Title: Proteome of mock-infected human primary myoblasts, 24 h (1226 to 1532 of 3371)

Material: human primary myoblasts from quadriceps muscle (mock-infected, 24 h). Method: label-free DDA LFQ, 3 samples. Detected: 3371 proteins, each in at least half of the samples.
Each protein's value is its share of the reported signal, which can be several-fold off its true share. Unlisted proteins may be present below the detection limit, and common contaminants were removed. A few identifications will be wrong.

Phosducin-like protein (PDCL): 60 ppm; Protein phosphatase 1 regulatory subunit 14B (PPP1R14B): 60 ppm; NADPH--cytochrome P450 reductase (POR): 60 ppm; GRAM domain-containing protein 2B (GRAMD2B): 60 ppm; RNA 3'-terminal phosphate cyclase (RTCA): 60 ppm; Eukaryotic translation initiation factor 5 (EIF5): 60 ppm; Transcriptional coactivator YAP1 (YAP1): 60 ppm; Small glutamine-rich tetratricopeptide repeat-containing protein alpha (SGTA): 60 ppm; Charged multivesicular body protein 5 (CHMP5): 60 ppm; Pyrroline-5-carboxylate reductase 1, mitochondrial (PYCR1): 60 ppm; Adenosine kinase (ADK): 59 ppm; Dolichyl-diphosphooligosaccharide--protein glycosyltransferase subunit STT3B (STT3B): 59 ppm; Glycylpeptide N-tetradecanoyltransferase 1 (NMT1): 59 ppm; Rho guanine nucleotide exchange factor 1 (ARHGEF1): 59 ppm; Coiled-coil domain-containing protein 124 (CCDC124): 59 ppm; Bisphosphoglycerate mutase (BPGM): 59 ppm; Rabankyrin-5 (ANKFY1): 59 ppm; NHP2-like protein 1 (SNU13): 59 ppm; Extracellular matrix protein 1 (ECM1): 59 ppm; Single-stranded DNA-binding protein, mitochondrial (SSBP1): 59 ppm; Ataxin-10 (ATXN10): 59 ppm; STE20-like serine/threonine-protein kinase (SLK): 59 ppm; Mitochondrial carrier homolog 2 (MTCH2): 59 ppm; Beta-hexosaminidase subunit alpha (HEXA): 59 ppm; Abl interactor 1 (ABI1): 59 ppm; Actin-related protein 2/3 complex subunit 5-like protein (ARPC5L): 58 ppm.
Legumain (LGMN): 58 ppm; Nucleolar protein 58 (NOP58): 58 ppm; Eukaryotic translation initiation factor 3 subunit J (EIF3J): 58 ppm; Cell cycle and apoptosis regulator protein 2 (CCAR2): 58 ppm; RNA-binding protein 3 (RBM3): 58 ppm; Importin subunit alpha-7 (KPNA6): 58 ppm; Basement membrane-specific heparan sulfate proteoglycan core protein (HSPG2): 58 ppm; Programmed cell death protein 6 (PDCD6): 58 ppm; Ubiquitin recognition factor in ER-associated degradation protein 1 (UFD1): 57 ppm; Liprin-beta-1 (PPFIBP1): 57 ppm; Protein PRRC2C (PRRC2C): 57 ppm; Lysosomal protective protein (CTSA): 57 ppm; Cytosolic acyl coenzyme A thioester hydrolase (ACOT7): 57 ppm; Succinate dehydrogenase [ubiquinone] flavoprotein subunit, mitochondrial (SDHA): 57 ppm; ADP/ATP translocase 2 (SLC25A5): 57 ppm; V-type proton ATPase subunit G 1 (ATP6V1G1): 57 ppm; TRIO and F-actin-binding protein (TRIOBP): 57 ppm; Nucleoside diphosphate kinase A (NME1): 56 ppm; Ras-related protein Rab-18 (RAB18): 56 ppm; Pyridoxal-dependent decarboxylase domain-containing protein 1 (PDXDC1): 56 ppm; NEDD8-conjugating enzyme Ubc12 (UBE2M): 56 ppm; Collagen alpha-1(III) chain (COL3A1): 56 ppm; Cytochrome c (CYCS): 56 ppm; Golgin subfamily A member 4 (GOLGA4): 56 ppm; Microtubule-associated protein 1 light chain 3 beta (MAP1LC3B/MAP1LC3B2): 56 ppm; UBX domain-containing protein 1 (UBXN1): 56 ppm.
3-ketoacyl-CoA thiolase, peroxisomal (ACAA1): 56 ppm; Diacylglycerol kinase alpha (DGKA): 56 ppm; Rab3 GTPase-activating protein non-catalytic subunit (RAB3GAP2): 56 ppm; Peptidyl-tRNA hydrolase 2, mitochondrial (PTRH2): 55 ppm; Ras-associated and pleckstrin homology domains-containing protein 1 (RAPH1): 55 ppm; Cytochrome c oxidase subunit 4 isoform 1, mitochondrial (COX4I1): 55 ppm; Translocon-associated protein subunit alpha (SSR1): 55 ppm; ATPase GET3 (GET3): 55 ppm; Neural cell adhesion molecule 1 (NCAM1): 55 ppm; Poliovirus receptor (PVR): 55 ppm; COP9 signalosome complex subunit 3 (COPS3): 54 ppm; Patatin-like phospholipase domain-containing protein 6 (PNPLA6): 54 ppm; Alkaline phosphatase, tissue-nonspecific isozyme (ALPL): 54 ppm; Flotillin-2 (FLOT2): 54 ppm; PEST proteolytic signal-containing nuclear protein (PCNP): 54 ppm; 3'(2'),5'-bisphosphate nucleotidase 1 (BPNT1): 54 ppm; V-type proton ATPase subunit H (ATP6V1H): 54 ppm; 3-mercaptopyruvate sulfurtransferase (MPST): 54 ppm; Acyl-protein thioesterase 2 (LYPLA2): 54 ppm; Epsin-1 (EPN1): 54 ppm; Fatty acid-binding protein 5 (FABP5): 54 ppm; Putative protein-lysine deacylase ABHD14B (ABHD14B): 54 ppm; Myosin-3 (MYH3): 54 ppm; Pre-B-cell leukemia transcription factor-interacting protein 1 (PBXIP1): 54 ppm; Inositol monophosphatase 1 (IMPA1): 53 ppm; Superkiller complex protein 2 (SKIC2): 53 ppm.
ADP-ribosylation factor-like protein 1 (ARL1): 53 ppm; Spermine synthase (SMS): 53 ppm; ATP synthase F(0) complex subunit g, mitochondrial (ATP5MG): 53 ppm; Gamma-glutamyl hydrolase (GGH): 53 ppm; Pleckstrin homology-like domain family B member 1 (PHLDB1): 53 ppm; Small nuclear ribonucleoprotein G (SNRPG/SNRPGP15): 53 ppm; Translocation protein SEC63 homolog (SEC63): 53 ppm; Poly(U)-binding-splicing factor PUF60 (PUF60): 53 ppm; Splicing factor 1 (SF1): 53 ppm; TSC22 domain family protein 2 (TSC22D2): 52 ppm; Double-stranded RNA-binding protein Staufen homolog 1 (STAU1): 52 ppm; Heterogeneous nuclear ribonucleoprotein U-like protein 1 (HNRNPUL1): 52 ppm; Phosphatidylinositol transfer protein beta isoform (PITPNB): 52 ppm; Histone-binding protein RBBP4 (RBBP4): 52 ppm; [F-actin]-monooxygenase MICAL2 (MICAL2): 52 ppm; Rootletin (CROCC): 52 ppm; Smoothelin (SMTN): 51 ppm; Sideroflexin-1 (SFXN1): 51 ppm; Protein disulfide-isomerase TMX3 (TMX3): 51 ppm; E3 ubiquitin/ISG15 ligase TRIM25 (TRIM25): 51 ppm; LEM domain-containing protein 2 (LEMD2): 51 ppm; Glutathione S-transferase kappa 1 (GSTK1): 51 ppm; Signal transducing adapter molecule 1 (STAM): 51 ppm; Nucleobindin-2 (NUCB2): 51 ppm; E3 SUMO-protein ligase RanBP2 (RANBP2): 51 ppm; Eukaryotic translation initiation factor 3 subunit K (EIF3K): 51 ppm.
Arf-GAP domain and FG repeat-containing protein 1 (AGFG1): 51 ppm; UBX domain-containing protein 4 (UBXN4): 51 ppm; Xin actin-binding repeat-containing protein 1 (XIRP1): 51 ppm; [F-actin]-monooxygenase MICAL1 (MICAL1): 51 ppm; Protein unc-45 homolog A (UNC45A): 50 ppm; Protein PML (PML): 50 ppm; Tax1-binding protein 3 (TAX1BP3): 50 ppm; ATP-dependent RNA helicase DDX42 (DDX42): 50 ppm; Podocalyxin (PODXL): 50 ppm; Secernin-2 (SCRN2): 50 ppm; Serine beta-lactamase-like protein LACTB, mitochondrial (LACTB): 50 ppm; ATP synthase peripheral stalk subunit F6, mitochondrial (ATP5PF): 50 ppm; Heat shock-related 70 kDa protein 2 (HSPA2): 50 ppm; Ras-related protein Rab-8A (RAB8A): 50 ppm; Glutathione peroxidase 1 (GPX1): 50 ppm; Apoptosis-inducing factor 1, mitochondrial (AIFM1): 50 ppm; Ragulator complex protein LAMTOR5 (LAMTOR5): 49 ppm; Laminin subunit beta-2 (LAMB2): 49 ppm; 2,4-dienoyl-CoA reductase [(3E)-enoyl-CoA-producing], mitochondrial (DECR1): 49 ppm; GMP reductase 2 (GMPR2): 49 ppm; CD151 antigen (CD151): 49 ppm; Thyroid receptor-interacting protein 6 (TRIP6): 49 ppm; Protein transport protein Sec61 subunit beta (SEC61B): 49 ppm; E3 ubiquitin-protein ligase HECTD1 (HECTD1): 49 ppm; Ankyrin repeat domain-containing protein 13A (ANKRD13A): 49 ppm; Translin-associated protein X (TSNAX): 49 ppm.
NADH-ubiquinone oxidoreductase 75 kDa subunit, mitochondrial (NDUFS1): 48 ppm; DNA fragmentation factor subunit alpha (DFFA): 48 ppm; Rho-related GTP-binding protein RhoG (RHOG): 48 ppm; Thioredoxin-related transmembrane protein 1 (TMX1): 48 ppm; AP-3 complex subunit mu-1 (AP3M1): 48 ppm; Delta(3,5)-Delta(2,4)-dienoyl-CoA isomerase, mitochondrial (ECH1): 48 ppm; Ubiquitin carboxyl-terminal hydrolase 47 (USP47): 47 ppm; Cytoplasmic dynein 1 light intermediate chain 1 (DYNC1LI1): 47 ppm; NEDD8-activating enzyme E1 catalytic subunit (UBA3): 47 ppm; Ubiquitin carboxyl-terminal hydrolase 7 (USP7): 47 ppm; Rab GTPase-binding effector protein 1 (RABEP1): 47 ppm; Insulin-like growth factor 2 mRNA-binding protein 1 (IGF2BP1): 47 ppm; RNA cytosine C(5)-methyltransferase NSUN2 (NSUN2): 47 ppm; Sideroflexin-3 (SFXN3): 47 ppm; DnaJ homolog subfamily C member 8 (DNAJC8): 47 ppm; Acidic leucine-rich nuclear phosphoprotein 32 family member E (ANP32E): 47 ppm; Thimet oligopeptidase (THOP1): 47 ppm; DDRGK domain-containing protein 1 (DDRGK1): 47 ppm; Ras GTPase-activating protein 1 (RASA1): 47 ppm; Adenylosuccinate synthetase isozyme 2 (ADSS2): 47 ppm; Acylamino-acid-releasing enzyme (APEH): 46 ppm; Protein prune homolog 2 (PRUNE2): 46 ppm; Proliferating cell nuclear antigen (PCNA): 46 ppm; Syntaxin-12 (STX12): 46 ppm; Alpha-taxilin (TXLNA): 46 ppm; Myc box-dependent-interacting protein 1 (BIN1): 46 ppm.
Signal recognition particle receptor subunit alpha (SRPRA): 46 ppm; Actin, aortic smooth muscle (ACTA2/ACTG2): 46 ppm; Leukocyte elastase inhibitor (SERPINB1): 46 ppm; Tumor susceptibility gene 101 protein (TSG101): 45 ppm; Plasma membrane calcium-transporting ATPase 4 (ATP2B4): 45 ppm; Anthrax toxin receptor 1 (ANTXR1): 45 ppm; Raftlin (RFTN1): 45 ppm; ATP synthase F(1) complex subunit epsilon, mitochondrial (ATP5F1E/ATP5F1EP2): 45 ppm; Protein transport protein Sec24B (SEC24B): 45 ppm; Large ribosomal subunit protein eL37 (RPL37): 45 ppm; Transcription factor BTF3 homolog 4 (BTF3L4): 45 ppm; HLA class I histocompatibility antigen, A alpha chain (HLA-A): 45 ppm; Rho GTPase-activating protein 17 (ARHGAP17): 45 ppm; Superkiller complex protein 3 (SKIC3): 45 ppm; CD2-associated protein (CD2AP): 45 ppm; Adenylosuccinate lyase (ADSL): 45 ppm; Mitochondrial import inner membrane translocase subunit TIM44 (TIMM44): 44 ppm; Pyruvate dehydrogenase E1 component subunit beta, mitochondrial (PDHB): 44 ppm; Kelch-like protein 41 (KLHL41): 44 ppm; Cyclin-dependent kinase 6 (CDK6): 44 ppm; Aspartate aminotransferase, mitochondrial (GOT2): 44 ppm; Osteoclast-stimulating factor 1 (OSTF1): 44 ppm; Protein canopy homolog 3 (CNPY3): 44 ppm; Translocator protein (TSPO): 44 ppm; Platelet-derived growth factor receptor beta (PDGFRB): 44 ppm; Metallothionein-2 (MT2A/MT1X/MT1G/…): 43 ppm.
Chromobox protein homolog 3 (CBX3): 43 ppm; Hypoxanthine-guanine phosphoribosyltransferase (HPRT1): 43 ppm; Coiled-coil domain-containing protein 6 (CCDC6): 43 ppm; Thymidylate kinase (DTYMK): 43 ppm; Protein phosphatase inhibitor 2 (PPP1R2/PPP1R2B): 43 ppm; Neuroplastin (NPTN): 43 ppm; Thrombospondin-2 (THBS2): 43 ppm; Membrane-bound acylglycerophosphatidylinositol O-acyltransferase MBOAT7 (MBOAT7): 43 ppm; GrpE protein homolog 1, mitochondrial (GRPEL1): 43 ppm; RNA-binding protein EWS (EWSR1): 43 ppm; Dehydrogenase/reductase SDR family member 6 (BDH2): 43 ppm; Transmembrane protein 214 (TMEM214): 43 ppm; COP9 signalosome complex subunit 5 (COPS5): 43 ppm; Optineurin (OPTN): 43 ppm; Phosphoenolpyruvate carboxykinase [GTP], mitochondrial (PCK2): 43 ppm; NAD(P) transhydrogenase, mitochondrial (NNT): 43 ppm; GDP-L-fucose synthase (GFUS): 43 ppm; Mitochondrial fission 1 protein (FIS1): 42 ppm; Torsin-1A-interacting protein 2 (TOR1AIP2): 42 ppm; Bifunctional 3'-phosphoadenosine 5'-phosphosulfate synthase 1 (PAPSS1): 42 ppm; AP-3 complex subunit sigma-1 (AP3S1): 42 ppm; Tyrosine-protein phosphatase non-receptor type 23 (PTPN23): 42 ppm; Low molecular weight phosphotyrosine protein phosphatase (ACP1): 42 ppm; Cullin-5 (CUL5): 42 ppm; Arylsulfatase A (ARSA): 42 ppm; ATP synthase F(1) complex subunit delta, mitochondrial (ATP5F1D): 42 ppm.
Fibroblast growth factor 2 (FGF2): 42 ppm; Carbonyl reductase [NADPH] 3 (CBR3): 42 ppm; Diablo IAP-binding mitochondrial protein (DIABLO): 42 ppm; V-type proton ATPase subunit C 1 (ATP6V1C1): 42 ppm; Protein arginine N-methyltransferase 5 (PRMT5): 42 ppm; Echinoderm microtubule-associated protein-like 4 (EML4): 41 ppm; Protein disulfide isomerase CRELD2 (CRELD2): 41 ppm; Progranulin (GRN): 41 ppm; Small nuclear ribonucleoprotein F (SNRPF): 41 ppm; Casein kinase II subunit beta (CSNK2B): 41 ppm; Serine/arginine-rich splicing factor 9 (SRSF9): 41 ppm; Protein scribble homolog (SCRIB): 41 ppm; Heme-binding protein 1 (HEBP1): 41 ppm; Importin subunit alpha-4 (KPNA3): 41 ppm; LRP chaperone MESD (MESD): 41 ppm; Cullin-3 (CUL3): 41 ppm; Protein LSM12 (LSM12): 41 ppm; Synaptopodin (SYNPO): 41 ppm; Signal-induced proliferation-associated 1-like protein 1 (SIPA1L1): 41 ppm; Argininosuccinate synthase (ASS1): 41 ppm; Aldo-keto reductase family 1 member C2 (AKR1C2): 41 ppm; KN motif and ankyrin repeat domain-containing protein 2 (KANK2): 41 ppm; V-type proton ATPase 116 kDa subunit a 1 (ATP6V0A1): 40 ppm; Crk-like protein (CRKL): 40 ppm; AP-2 complex subunit sigma (AP2S1): 40 ppm; Anoctamin-10 (ANO10): 40 ppm.
TATA-binding protein-associated factor 2N (TAF15): 40 ppm; Signal transducer and activator of transcription 3 (STAT3): 40 ppm; Partner of Y14 and mago (PYM1): 40 ppm; Exocyst complex component 1 (EXOC1): 40 ppm; N-alpha-acetyltransferase 10 (NAA10): 40 ppm; Importin subunit alpha-5 (KPNA1): 40 ppm; UBX domain-containing protein 6 (UBXN6): 40 ppm; Monocarboxylate transporter 1 (SLC16A1): 40 ppm; COP9 signalosome complex subunit 7a (COPS7A): 40 ppm; WASH complex subunit 2C (WASHC2C): 40 ppm; Collagen alpha-2(V) chain (COL5A2): 40 ppm; Ataxin-2 (ATXN2): 40 ppm; Sequestosome-1 (SQSTM1): 39 ppm; Nuclear pore complex protein Nup93 (NUP93): 39 ppm; Collagen alpha-1(VI) chain (COL6A1): 39 ppm; Dynactin subunit 4 (DCTN4): 39 ppm; SUMO-activating enzyme subunit 2 (UBA2): 39 ppm; Dual specificity mitogen-activated protein kinase kinase 1 (MAP2K1): 39 ppm; Cysteine and histidine-rich domain-containing protein 1 (CHORDC1): 39 ppm; Alpha-adducin (ADD1): 39 ppm; Methionine aminopeptidase 1 (METAP1): 39 ppm; 5'-AMP-activated protein kinase catalytic subunit alpha-1 (PRKAA1): 39 ppm; Metalloproteinase inhibitor 1 (TIMP1): 39 ppm; Phosphatidylinositol transfer protein alpha isoform (PITPNA): 39 ppm; Syntaxin-7 (STX7): 39 ppm; GTP:AMP phosphotransferase AK3, mitochondrial (AK3): 39 ppm.
Carboxymethylenebutenolidase homolog (CMBL): 39 ppm; Protein FAM162A (FAM162A): 39 ppm; Cytochrome c1, heme protein, mitochondrial (CYC1): 39 ppm; Interleukin-1 receptor-associated kinase 4 (IRAK4): 39 ppm; ATPase family AAA domain-containing protein 3A (ATAD3A): 39 ppm; Large ribosomal subunit protein bL12m (MRPL12): 39 ppm; Neurotrimin (NTM): 39 ppm; Golgin subfamily A member 2 (GOLGA2): 39 ppm; Ferritin heavy chain (FTH1): 39 ppm; ADP-ribosylation factor 6 (ARF6): 39 ppm; Ectonucleotide pyrophosphatase/phosphodiesterase family member 1 (ENPP1): 39 ppm; Neutral cholesterol ester hydrolase 1 (NCEH1): 39 ppm; Glutathione S-transferase LANCL1 (LANCL1): 39 ppm; DNA topoisomerase 1 (TOP1): 39 ppm; Proteasomal ubiquitin receptor ADRM1 (ADRM1): 39 ppm; Rho guanine nucleotide exchange factor 7 (ARHGEF7): 39 ppm; DnaJ homolog subfamily C member 13 (DNAJC13): 38 ppm; Peptidyl-prolyl cis-trans isomerase FKBP8 (FKBP8): 38 ppm; Golgi-associated plant pathogenesis-related protein 1 (GLIPR2): 38 ppm; Cdc42-interacting protein 4 (TRIP10): 38 ppm; Tripartite motif-containing protein 16 (TRIM16): 38 ppm; Nucleotide exchange factor SIL1 (SIL1): 38 ppm; Poly [ADP-ribose] polymerase 1 (PARP1): 38 ppm; Epoxide hydrolase 1 (EPHX1): 38 ppm; Pyruvate dehydrogenase E1 component subunit alpha, somatic form, mitochondrial (PDHA1): 38 ppm; TIP41-like protein (TIPRL): 38 ppm.
Mitochondrial proton/calcium exchanger protein (LETM1): 38 ppm; Nucleolar complex protein 4 homolog (NOC4L): 38 ppm, seen in 2 of 3; GTPase-activating protein and VPS9 domain-containing protein 1 (GAPVD1): 38 ppm; Talin-2 (TLN2): 38 ppm; Ubiquitin-conjugating enzyme E2 K (UBE2K): 38 ppm; Acyl-coenzyme A thioesterase 9, mitochondrial (ACOT9): 38 ppm; Ubiquitin-conjugating enzyme E2 D3 (UBE2D3): 38 ppm; Acetyl-CoA acetyltransferase, mitochondrial (ACAT1): 38 ppm; Nardilysin (NRDC): 38 ppm; MICAL-like protein 1 (MICALL1): 38 ppm; ADP-ribosylhydrolase ARH3 (ADPRS): 37 ppm; Phosphomevalonate kinase (PMVK): 37 ppm; Junctional sarcoplasmic reticulum protein 1 (JSRP1): 37 ppm; Mitotic checkpoint protein BUB3 (BUB3): 37 ppm; Histone H2B type 1-M (H2BC14/H2BC15/H2BC9/…): 37 ppm; Glutamine amidotransferase-like class 1 domain-containing protein 3, mitochondrial (GATD3): 37 ppm; Serine palmitoyltransferase 1 (SPTLC1): 37 ppm; Versican core protein (VCAN): 37 ppm; Short coiled-coil protein (SCOC): 37 ppm; Gasdermin-E (GSDME): 37 ppm; Developmentally-regulated GTP-binding protein 1 (DRG1): 37 ppm.